Title: dnaK – Chaperone protein DnaK in Campylobacter jejuni [O69298]

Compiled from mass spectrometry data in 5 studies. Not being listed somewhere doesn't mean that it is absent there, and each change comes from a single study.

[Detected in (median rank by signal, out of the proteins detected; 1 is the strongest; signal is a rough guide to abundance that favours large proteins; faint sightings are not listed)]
- cultured cells; no. 30 of 1100 (3 studies, 17 to 65)
- cultured cells (Campylobacter jejuni with Lactococcus lactis); no. 71 of 170 (1 study)

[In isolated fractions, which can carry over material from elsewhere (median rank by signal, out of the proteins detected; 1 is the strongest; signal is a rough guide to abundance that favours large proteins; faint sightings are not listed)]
- cultured cells, periplasm; no. 47 of 330 (1 study)